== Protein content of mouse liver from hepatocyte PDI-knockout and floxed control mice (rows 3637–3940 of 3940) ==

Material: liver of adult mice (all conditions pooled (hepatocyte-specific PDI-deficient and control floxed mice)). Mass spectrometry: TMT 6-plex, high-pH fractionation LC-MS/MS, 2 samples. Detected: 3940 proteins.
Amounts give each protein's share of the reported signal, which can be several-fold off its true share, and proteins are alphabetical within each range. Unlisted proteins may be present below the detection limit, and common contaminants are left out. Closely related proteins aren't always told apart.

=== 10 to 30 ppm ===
symbol	protein
Aaas	Aladin
Abcd1	ATP-binding cassette sub-family D member 1
Abcg5	ATP-binding cassette sub-family G member 5
Abhd4	(Lyso)-N-acylphosphatidylethanolamine lipase
Abhd6	Monoacylglycerol lipase ABHD6
Alkbh5	RNA demethylase ALKBH5
Ankle2	Ankyrin repeat and LEM domain-containing protein 2
Ankrd27	Ankyrin repeat domain-containing protein 27
Arhgap45	Rho GTPase-activating protein 45
Arhgap5	Rho GTPase-activating protein 5
Arl5a/Arl5b	ADP-ribosylation factor-like protein 5A
Armh3	Armadillo-like helical domain-containing protein 3
Arpin	Arpin
Arrb2	Beta-arrestin-2
Asb13	Ankyrin repeat and SOCS box protein 13
Ascc1	Activating signal cointegrator 1 complex subunit 1
Atg2a	Autophagy-related protein 2 homolog A
B3gat3	Galactosylgalactosylxylosylprotein 3-beta-glucuronosyltransferase 3
Bclaf1	Bcl-2-associated transcription factor 1
Bcs1l	Mitochondrial chaperone BCS1
Bnip3	BCL2/adenovirus E1B 19 kDa protein-interacting protein 3
Bod1l	Biorientation of chromosomes in cell division protein 1-like 1
Bola1	BolA-like protein 1
Bola2	BolA-like protein 2
Bud31	Protein BUD31 homolog
Ca14	Carbonic anhydrase 14
Cacul1	CDK2-associated and cullin domain-containing protein 1
Cadm3	Cell adhesion molecule 3
Card19	Caspase recruitment domain-containing protein 19
Cbx5	Chromobox protein homolog 5
Ccdc124	Coiled-coil domain-containing protein 124
Ccdc134	Coiled-coil domain-containing protein 134
Ccdc171	Coiled-coil domain-containing protein 171
Ccdc97	Coiled-coil domain-containing protein 97
Ccnt1	Cyclin-T1
Cd1d1/Cd1d2	Antigen-presenting glycoprotein CD1d1
Cdkal1	Threonylcarbamoyladenosine tRNA methylthiotransferase
Cfdp1	Craniofacial development protein 1
Cggbp1	CGG triplet repeat-binding protein 1
Ciao2a	Cytosolic iron-sulfur assembly component 2A
Clasp2	CLIP-associating protein 2
Cln5	Bis(monoacylglycero)phosphate synthase CLN5
Clock/Npas2	Circadian locomoter output cycles protein kaput
Cstf1	Cleavage stimulation factor subunit 1
Cul4b	Cullin-4B
Cyhr1	Cysteine and histidine-rich protein 1
D17h6s53e	Uncharacterized protein C6orf47 homolog
Dbr1	Lariat debranching enzyme
Dcaf5	DDB1- and CUL4-associated factor 5
Ddx50	ATP-dependent RNA helicase DDX50
Denr	Density-regulated protein
Dgat2	Diacylglycerol O-acyltransferase 2
Dgkz	Diacylglycerol kinase zeta
Dido1	Death-inducer obliterator 1
Dnaaf10	Dynein axonemal assembly factor 10
Dnajb2	DnaJ homolog subfamily B member 2
Dnase2	Deoxyribonuclease-2-alpha
Dpagt1	UDP-N-acetylglucosamine--dolichyl-phosphate N-acetylglucosaminephosphotransferase
Dtd2	D-aminoacyl-tRNA deacylase 2
Dusp22	Dual specificity protein phosphatase 22
Edc3	Enhancer of mRNA-decapping protein 3
Eif4enif1	Eukaryotic translation initiation factor 4E transporter
Eloa	Elongin-A
Ermp1	Endoplasmic reticulum metallopeptidase 1
Esam	Endothelial cell-selective adhesion molecule
Evi5	Ecotropic viral integration site 5 protein
Exoc3	Exocyst complex component 3
Exoc5	Exocyst complex component 5
Exoc6	Exocyst complex component 6
Exoc7	Exocyst complex component 7
Exosc5	Exosome complex component RRP46
Fadd	FAS-associated death domain protein
Fbln5	Fibulin-5
Fbxo4	F-box only protein 4
Fgl1	Fibrinogen-like protein 1
Fhl3	Four and a half LIM domains protein 3
Fmc1	Protein FMC1 homolog
Fth1	Ferritin heavy chain
Fxr2	RNA-binding protein FXR2
Ghdc	GH3 domain-containing protein
Gigyf2	GRB10-interacting GYF protein 2
Gnai3	Guanine nucleotide-binding protein G(i) subunit alpha-3
Gnb4	Guanine nucleotide-binding protein subunit beta-4
Gosr2	Golgi SNAP receptor complex member 2
Hexb	Beta-hexosaminidase subunit beta
Hk2	Hexokinase-2
Hmgcr	3-hydroxy-3-methylglutaryl-coenzyme A reductase
Hps1	BLOC-3 complex member HPS1
Hras	GTPase HRas
Hsd3b5	NADPH-dependent 3-keto-steroid reductase Hsd3b5
Hspa12b	Heat shock 70 kDa protein 12B
Ifitm3/Ifitm2	Interferon-induced transmembrane protein 3
Ighg1	Ig gamma-1 chain C region secreted form
Il16	Pro-interleukin-16
Irak4	Interleukin-1 receptor-associated kinase 4
Itga5	Integrin alpha-5
Itga9	Integrin alpha-9
Itgb3	Integrin beta-3
Klc1	Kinesin light chain 1
Lgalsl	Galectin-related protein
Lmcd1	LIM and cysteine-rich domains protein 1
Lnpk	Endoplasmic reticulum junction formation protein lunapark
Lrrc41	Leucine-rich repeat-containing protein 41
Lsm12	Protein LSM12
Lyplal1	Lysophospholipase-like protein 1
Macroh2a2	Core histone macro-H2A.2
Map2k4	Dual specificity mitogen-activated protein kinase kinase 4
Map7d1	MAP7 domain-containing protein 1
Meak7	MTOR-associated protein MEAK7
Mgat1	Alpha-1,3-mannosyl-glycoprotein 2-beta-N-acetylglucosaminyltransferase
Mgat2	Alpha-1,6-mannosyl-glycoprotein 2-beta-N-acetylglucosaminyltransferase
Mib1	E3 ubiquitin-protein ligase MIB1
Mief1	Mitochondrial dynamics protein MID51
Mios	GATOR2 complex protein MIOS
Mms19	MMS19 nucleotide excision repair protein homolog
Mpdz	Multiple PDZ domain protein
Mpeg1	Macrophage-expressed gene 1 protein
Mpv17	Mitochondrial inner membrane protein Mpv17
Mrpl17	Large ribosomal subunit protein bL17m
Mrps16	Small ribosomal subunit protein bS16m
Mrps30	Large ribosomal subunit protein mL65
Msrb2	Methionine-R-sulfoxide reductase B2, mitochondrial
Mtmr1	Phosphatidylinositol-3-phosphate phosphatase MTMR1
Myef2	Myelin expression factor 2
Naa35	N-alpha-acetyltransferase 35, NatC auxiliary subunit
Ncf1	Neutrophil cytosol factor 1
Nectin1	Nectin-1
Nectin2	Nectin-2
Nedd4l	E3 ubiquitin-protein ligase NEDD4-like
Nme3	Nucleoside diphosphate kinase 3
Nmnat1	Nicotinamide/nicotinic acid mononucleotide adenylyltransferase 1
Nostrin	Nostrin
Npl	N-acetylneuraminate lyase
Nup133	Nuclear pore complex protein Nup133
Nup35	Nucleoporin NUP35
Oard1	ADP-ribose glycohydrolase OARD1
Ogfod3	2-oxoglutarate and iron-dependent oxygenase domain-containing protein 3
Osgep	tRNA N6-adenosine threonylcarbamoyltransferase
Oxnad1	Oxidoreductase NAD-binding domain-containing protein 1
P2rx4	P2X purinoceptor 4
Pard3	Partitioning defective 3 homolog
Pex39	Peroxisomal biogenesis factor 39
Pfdn2	Prefoldin subunit 2
Pgam5	Serine/threonine-protein phosphatase PGAM5, mitochondrial
Phospho1	Phosphoethanolamine/phosphocholine phosphatase
Pigs	GPI-anchor transamidase component PIGS
Pld4	5'-3' exonuclease PLD4
Ppp1r7	Protein phosphatase 1 regulatory subunit 7
Ppp4c	Serine/threonine-protein phosphatase 4 catalytic subunit
Pqbp1	Polyglutamine-binding protein 1
Prc1	Protein regulator of cytokinesis 1
Prkce	Protein kinase C epsilon type
Prmt5	Protein arginine N-methyltransferase 5
Prp4k	Serine/threonine-protein kinase PRP4 homolog
Prune1	Exopolyphosphatase PRUNE1
Ptprg	Receptor-type tyrosine-protein phosphatase gamma
Pttg1ip	Pituitary tumor-transforming gene 1 protein-interacting protein
Pycard	Apoptosis-associated speck-like protein containing a CARD
R3hcc1	R3H and coiled-coil domain-containing protein 1
Rabl6	Rab-like protein 6
Rassf6	Ras association domain-containing protein 6
Raver1	Ribonucleoprotein PTB-binding 1
Rb1cc1	RB1-inducible coiled-coil protein 1
Rbbp7	Histone-binding protein RBBP7
Rbm42	RNA-binding protein 42
Rgl3	Ral guanine nucleotide dissociation stimulator-like 3
Rhot2	Mitochondrial Rho GTPase 2
Ripk3	Receptor-interacting serine/threonine-protein kinase 3
Rmc1	Regulator of MON1-CCZ1 complex
Rnaset2	Ribonuclease T2
Rnf185	E3 ubiquitin-protein ligase RNF185
Rnf31	E3 ubiquitin-protein ligase RNF31
Romo1	Reactive oxygen species modulator 1
Rpa1	Replication protein A 70 kDa DNA-binding subunit
Rps6ka1	Ribosomal protein S6 kinase alpha-1
Rptor	Regulatory-associated protein of mTOR
Rpusd3	Mitochondrial mRNA pseudouridine synthase Rpusd3
Sbf1	Myotubularin-related protein 5
Sdsl	Serine dehydratase-like
Sfxn3	Sideroflexin-3
Sipa1l1	Signal-induced proliferation-associated 1-like protein 1
Slc30a7	Zinc transporter 7
Slc35b2	Adenosine 3'-phospho 5'-phosphosulfate transporter 1
Slc6a6	Sodium- and chloride-dependent taurine transporter
Slco2a1	Solute carrier organic anion transporter family member 2A1
Smim12	Small integral membrane protein 12
Stx17	Syntaxin-17
Sun2	SUN domain-containing protein 2
Swap70	Switch-associated protein 70
Syne2	Nesprin-2
Synj1	Synaptojanin-1
Tacc1	Transforming acidic coiled-coil-containing protein 1
Tango6	Transport and Golgi organization protein 6 homolog
Tbc1d8b	TBC1 domain family member 8B
Tdrd3	Tudor domain-containing protein 3
Tep1	Telomerase protein component 1
Thtpa	Thiamine-triphosphatase
Tmem106b	Transmembrane protein 106B
Tmem126b	Complex I assembly factor TMEM126B, mitochondrial
Tmem160	Transmembrane protein 160
Tmem86b	Lysoplasmalogenase TMEM86B
Tmprss6	Transmembrane protease serine 6
Tomm20	Mitochondrial import receptor subunit TOM20 homolog
Tor1a	Torsin-1A
Tox4/Tox/Tox3	TOX high mobility group box family member 4
Tsg101	Tumor susceptibility gene 101 protein
Ttyh2	Protein tweety homolog 2
Ubac2	Ubiquitin-associated domain-containing protein 2
Ube2g2	Ubiquitin-conjugating enzyme E2 G2
Ube2o	(E3-independent) E2 ubiquitin-conjugating enzyme UBE2O
Ubp1/Tfcp2	Upstream-binding protein 1
Ubr1	E3 ubiquitin-protein ligase UBR1
Uhrf2	E3 ubiquitin-protein ligase UHRF2
Usp19	Ubiquitin carboxyl-terminal hydrolase 19
Vkorc1l1	Vitamin K epoxide reductase complex subunit 1-like protein 1
Vps11	Vacuolar protein sorting-associated protein 11 homolog
Vps52	Vacuolar protein sorting-associated protein 52 homolog
Vta1	Vacuolar protein sorting-associated protein VTA1 homolog
Wasl	Actin nucleation-promoting factor WASL
Wdr33	pre-mRNA 3' end processing protein WDR33
Wdr46	WD repeat-containing protein 46
Wrnip1	ATPase WRNIP1
Wtap	Pre-mRNA-splicing regulator WTAP
Xaf1	XIAP-associated factor 1
Zbtb20	Zinc finger and BTB domain-containing protein 20
Zc3h18	Zinc finger CCCH domain-containing protein 18
Zc3h4	Zinc finger CCCH domain-containing protein 4
Zcchc24	Zinc finger CCHC domain-containing protein 24
Zdhhc17	Palmitoyltransferase ZDHHC17

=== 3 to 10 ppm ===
symbol	protein
Abca3	Phospholipid-transporting ATPase ABCA3
Abca8b	ABC-type organic anion transporter ABCA8B
Adam10	Disintegrin and metalloproteinase domain-containing protein 10
Akt1s1	Proline-rich AKT1 substrate 1
Bad	Bcl2-associated agonist of cell death
Bloc1s1	Biogenesis of lysosome-related organelles complex 1 subunit 1
Bltp3b	Bridge-like lipid transfer protein family member 3B
Brd3/Brd4	Bromodomain-containing protein 3
Ca1	Carbonic anhydrase 1
Calr3	Calreticulin-3
Carm1	Histone-arginine methyltransferase CARM1
Cfp	Properdin
Cmtr1	Cap-specific mRNA (nucleoside-2'-O-)-methyltransferase 1
Crtc3/Crtc2	CREB-regulated transcription coactivator 3
Ddx42	ATP-dependent RNA helicase DDX42
Dock8	Dedicator of cytokinesis protein 8
Dtd1	D-aminoacyl-tRNA deacylase 1
Emp2	Epithelial membrane protein 2
Exosc4	Exosome complex component RRP41
Fam20b	Glycosaminoglycan xylosylkinase
Foxred1	FAD-dependent oxidoreductase domain-containing protein 1
Gdpgp1	GDP-D-glucose phosphorylase 1
Ggh	Gamma-glutamyl hydrolase
Ints3	Integrator complex subunit 3
Lemd3	Inner nuclear membrane protein Man1
Lias	Lipoyl synthase, mitochondrial
Lin7a	Protein lin-7 homolog A
Lmf2	Lipase maturation factor 2
Mlx	Max-like protein X
Mrpl48	Large ribosomal subunit protein mL48
Mrps6	Small ribosomal subunit protein bS6m
Msh6	DNA mismatch repair protein Msh6
Mtpap	Poly(A) RNA polymerase, mitochondrial
Ncoa2	Nuclear receptor coactivator 2
Nop10	H/ACA ribonucleoprotein complex subunit 3
Oasl1	2'-5'-oligoadenylate synthase-like protein 1
Pgghg	Protein-glucosylgalactosylhydroxylysine glucosidase
Phka1	Phosphorylase b kinase regulatory subunit alpha, skeletal muscle isoform
Plin5	Perilipin-5
Plrg1	Pleiotropic regulator 1
Polr2j	DNA-directed RNA polymerase II subunit RPB11
Ppm1k	Protein phosphatase Mn(2+)-dependent 1K
Ppp1r3g	Protein phosphatase 1 regulatory subunit 3G
Ppp6r2	Serine/threonine-protein phosphatase 6 regulatory subunit 2
Prpsap2	Phosphoribosyl pyrophosphate synthase-associated protein 2
Psmg2	Proteasome assembly chaperone 2
Rab5a	Ras-related protein Rab-5A
Rad23a	UV excision repair protein RAD23 homolog A
Renbp	N-acylglucosamine 2-epimerase
Retreg2	Reticulophagy regulator 2
Sco2	Protein SCO2 homolog, mitochondrial
Sdhaf2	Succinate dehydrogenase assembly factor 2, mitochondrial
Selenok	Selenoprotein K
Serpinf2	Alpha-2-antiplasmin
Skt	Sickle tail protein
Slc30a10	Calcium/manganese antiporter SLC30A10
Smc4	Structural maintenance of chromosomes protein 4
Spats2	Spermatogenesis-associated serine-rich protein 2
Tbcc	Tubulin-specific chaperone C
Tmem126a	Transmembrane protein 126A
Trabd	TraB domain-containing protein
Trim21	E3 ubiquitin-protein ligase TRIM21
Uckl1	Uridine-cytidine kinase-like 1
Utp14a	U3 small nucleolar RNA-associated protein 14 homolog A
Vps16/Kazn	Vacuolar protein sorting-associated protein 16 homolog
Vps33a	Vacuolar protein sorting-associated protein 33A
Wdr81	WD repeat-containing protein 81
Xpo4	Exportin-4
Ythdc2	3'-5' RNA helicase YTHDC2
Zmiz1/Zmiz2	Zinc finger MIZ domain-containing protein 1
Znf207	BUB3-interacting and GLEBS motif-containing protein ZNF207

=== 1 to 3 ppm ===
symbol	name
Cdkn2c	Cyclin-dependent kinase 4 inhibitor C
Irf2bp1	Interferon regulatory factor 2-binding protein 1
Zfp36	mRNA decay activator protein ZFP36

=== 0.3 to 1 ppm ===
symbol	name
Ncor2	Nuclear receptor corepressor 2